## Obp56f – IP02289p in Drosophila melanogaster

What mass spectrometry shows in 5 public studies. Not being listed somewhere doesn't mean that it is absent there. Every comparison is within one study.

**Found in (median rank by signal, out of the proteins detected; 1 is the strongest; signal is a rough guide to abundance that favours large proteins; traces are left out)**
- female reproductive tract | no. 140 of 1700 (1 study)
- male accessory gland | no. 310 of 1500 (1 study)
- whole body | no. 770 of 4300 (2 studies, 740 to 800)
- testis | no. 3300 of 5700 (1 study)

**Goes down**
- dissected guts of adult male Drosophila melanogaster | P. entomophila infection (6 h) vs uninfected | quantified only in male uninfected (n=5)
- dissected guts of adult male Drosophila melanogaster | P. entomophila infection (16 h) vs uninfected | quantified only in male uninfected (n=5)